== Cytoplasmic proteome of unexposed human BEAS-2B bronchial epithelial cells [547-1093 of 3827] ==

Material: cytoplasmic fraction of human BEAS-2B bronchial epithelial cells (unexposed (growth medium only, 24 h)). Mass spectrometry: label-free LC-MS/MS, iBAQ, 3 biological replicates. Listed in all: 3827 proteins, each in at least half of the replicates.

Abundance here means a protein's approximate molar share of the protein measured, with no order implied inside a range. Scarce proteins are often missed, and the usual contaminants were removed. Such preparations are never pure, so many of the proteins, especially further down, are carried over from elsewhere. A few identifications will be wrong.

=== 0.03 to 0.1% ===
• ADH5
• AP1M1
• AP2B1
• ARF6
• ATP1B1
• CCDC6
• CFL2
• COTL1
• CRYZ
• CYP51A1
• DBNL
• DCXR
• DLD
• DNAJA1
• ESYT1
• FKBP3
• HSP90AB4P
• ILF2
• NAMPT
• PDCD6
• PFN2
• PGM1
• PLOD2
• PSAT1
• PSMC6
• PSMD2
• QARS1
• RCN2
• RPL18A
• S100A10
• SAE1
• SEC11A
• SERPINB6
• SNRPG/SNRPGP15
• SRP9
• SUGT1
• TMED2
• TUBA4A
• TWF1
• VMA21
• VTA1
• YARS1

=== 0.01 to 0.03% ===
• ABCE1
• ABCF1
• ACAA2
• ACAT1
• ACO1
• ACO2
• ACP1
• ACSL1
• ACSS2
• ADK
• ADSL
• ADSS2
• AGPS
• AGTRAP
• AHNAK
• AIFM1
• AIMP1
• AK1
• AK2
• AKR1A1
• ALCAM
• ALDH1A3
• ALDH3A2
• ALDH9A1
• ALYREF
• ANPEP
• ANXA4
• AP1B1
• AP1S1
• AP2A1
• AP3S1
• API5
• APRT
• ARF5
• ARHGAP1
• ARL1
• ARL2
• ARL3
• ARL8B
• ARPC3
• ARPC5
• ASPH
• ATG3
• ATL3
• ATP5PD
• ATP6AP1
• ATP6V1A
• ATP6V1B2
• ATP6V1E1
• ATP6V1G1
• ATXN10
• B2M
• BAG6
• BCL2L1
• BUB3
• BZW2
• C11orf98
• CAD
• CAPZA2
• CAST
• CAT
• CAV1
• CBX1
• CCDC124
• CCDC47
• CD81
• CD99
• CDC42
• CDKN2A
• CDO1
• CHCHD3
• CHP1
• CIRBP
• CLINT1
• CLNS1A
• CNN2
• CNP
• CNPY2
• COLGALT1
• COPA
• COPB1
• COPB2
• COPE
• COPG1
• COPS2
• COPS3
• COPS4
• COPS5
• COPS6
• COPS7A
• COX5B
• CPNE3
• CSDE1
• CSTB
• CTNNA1
• CTPS1
• CTSB
• CTSZ
• CUTA
• CYB5A
• CYC1
• CYRIB
• DCPS
• DCTN1
• DCTN3
• DDB1
• DDX1
• DDX19A
• DDX39B
• DDX5
• DDX6
• DENR
• DFFA
• DHCR24
• DHFR
• DHX15
• DLAT
• DLST
• DNAJA2
• DNAJB11
• DNAJC7
• DNAJC8
• DNAJC9
• DNM1L
• DR1
• DRG1
• DRG2
• DTD1
• DUT
• DYNC1H1
• EBP
• ECH1
• ECHDC1
• EEF1E1
• EEF2K
• EFHD2
• EFTUD2
• EHD1
• EHD2
• EIF1/EIF1B
• EIF1AX/EIF1AY
• EIF2AK2
• EIF2B1
• EIF3D
• EIF3G
• EIF3H
• EIF3M
• EIF4B
• EIF4E
• EIF4G1
• EIF5
• EIF5B
• ENAH
• EPHX1
• EPRS1
• ERAP1
• ERLIN1
• ERLIN2
• ERO1A
• ERP44
• ESD
• ETFA
• FABP5
• FAF2
• FAM3C
• FAM50A
• FARSA
• FARSB
• FERMT2
• FKBP10
• FKBP1A
• FKBP2
• FKBP8
• FNTA
• FTH1
• FTL
• GALE
• GALK1
• GARS1
• GCN1
• GDI1
• GFUS
• GGCT
• GGH
• GGT5
• GIPC1
• GLUD1
• GMPPB
• GMPS
• GNA11
• GNAI3
• GNAS
• GNPDA1
• GNS
• GOLT1B
• GORASP2
• GPS1
• GRB2
• GRHPR
• GSR
• GSS
• GSTM3
• H1-2
• HACD3
• HADH
• HAT1
• HEXA
• HEXB
• HEXIM1
• HINT1
• HK1
• HLA-C
• HMOX1
• HNRNPA1/HNRNPA1L2
• HNRNPC
• HNRNPF
• HNRNPR
• HPCAL1/HPCA
• HPRT1
• HS1BP3
• HSD17B4
• IARS1
• IDH3A
• IER3IP1
• IGF2BP3
• ILF3
• IMMT
• IPO5
• IPO7
• IPO9
• ISOC1
• ITGA3
• ITGB4
• ITPA
• KATNAL2
• KIF5B
• KLC1
• KPNA3
• KTN1
• LAMP2
• LAP3
• LARP1
• LETM1
• LGALS3BP
• LIPA
• LMAN1
• LONP1
• LSM12
• LSM14B
• LSM8
• LSS
• LUC7L
• LUC7L2
• M6PR
• MAGOHB
• MAOA
• MAP2K2
• MAPK1
• MARCKS
• MARS1
• MAT2A
• MAT2B
• ME1
• MESD
• MEX3D/MEX3B
• MGST3
• MLEC
• MOB1A/MOB1B
• MRPL22
• MRPL41
• MRPS27
• MRPS7
• MSMO1
• MTAP
• MTCH2
• MTDH
• MVP
• MYDGF
• MYG1
• MYOF
• NAA10
• NAA15
• NAA50
• NANS
• NAPRT
• NAXE
• NCSTN
• NDRG3
• NDUFA4
• NDUFB3
• NHERF1
• NIBAN2
• NMT1
• NOMO3/NOMO2
• NPLOC4
• NRAS
• NRDC
• NSF
• NUCB1
• NUCKS1
• NUDCD2
• NUDT1
• NUTF2
• NXN
• OAT
• OCIAD1
• OGDH
• ORMDL2/ORMDL1
• OXCT1
• OXSR1
• P4HA1
• P4HA2
• PABPC4
• PACSIN2
• PAFAH1B1
• PAFAH1B2
• PAK2
• PBDC1
• PCMT1
• PCYOX1
• PDCD10
• PDCD5
• PDHA1
• PDHB
• PEA15
• PEG10
• PFAS
• PFDN2
• PFKM
• PGM2
• PGRMC1
• PHPT1
• PIGU
• PITPNB
• PLS3
• PMPCA
• PMVK
• POLE3
• PPAT
• PPM1G
• PPME1
• PPP1R7
• PPP3CA
• PPP3R1
• PPP5C
• PRAF2
• PRKAR2A
• PRKDC
• PRMT5
• PRPS2
• PRRC1
• PSMB7
• PSMD1
• PSMD14
• PSMD5
• PSMD7
• PSMD8
• PSMF1
• PTBP1
• PTPA
• PTPN1
• PTRH2
• PUF60
• PYCARD
• PYM1
• QDPR
• RAB13
• RAB14
• RAB18
• RAB21
• RAB34
• RAB3D
• RAB5B
• RAB8A
• RALA
• RALB
• RBBP4
• RBM3
• RBM39
• RBX1
• RDH11
• RDX
• RER1
• RHOG
• RNPEP
• RPA1
• RPA2
• RPL22L1
• RPL30
• RPRD1B
• RPS21
• RRAS
• RTCB
• RTN4
• S100A11
• S100A13
• SAMHD1
• SARS1
• SBDS
• SCPEP1
• SEC61A1
• SEC61B
• SEC61G
• SEPTIN2
• SERPINB5
• SF3B3
• SFXN3
• SGTA
• SHMT1
• SIGMAR1
• SLC1A5
• SLC25A1
• SLC25A10
• SLC25A13
• SLC25A24
• SLC2A1
• SLC38A2
• SMS
• SNRPD2
• SNX1
• SNX3
• SNX5
• SOD1
• SPCS1
• SPCS2
• SPCS3
• SQSTM1
• SRM
• SRP72
• SRPRB
• SRSF1
• SRSF5
• SRSF6
• SRSF7
• SSBP1
• SSRP1
• STAT1
• STAU1
• STK24
• STT3A
• STX7
• SUCLG2
• SUPT16H
• SYAP1
• SYPL1
• TAX1BP3
• TBCB
• TECR
• TIMM50
• TMED5
• TMED7
• TMEM165
• TMEM167A
• TMEM205
• TMEM33
• TMEM97
• TNFAIP8L3
• TNPO1
• TOMM20
• TOMM34
• TOMM40
• TPD52
• TRAM1
• TRIM25
• TRIP13
• TSFM
• TTC1
• TUBA1B/TUBA8
• TWF2
• TXLNA
• TXNDC17
• TXNDC5
• TXNDC9
• TXNRD1
• UBA2
• UBAP2L
• UBE2V2
• UBQLN1
• UCHL3
• UCHL5
• UFD1
• UFM1
• UGDH
• UGGT1
• UGP2
• UQCR10
• UQCRC1
• UQCRFS1/UQCRFS1P1
• URM1
• USO1
• USP5
• VAMP7
• VAMP8
• VAPA
• VARS1
• VBP1
• VPS26A
• VPS29
• WARS1
• WDR77
• YBX3
• YIPF5
• YKT6
• ZMPSTE24
• ZYX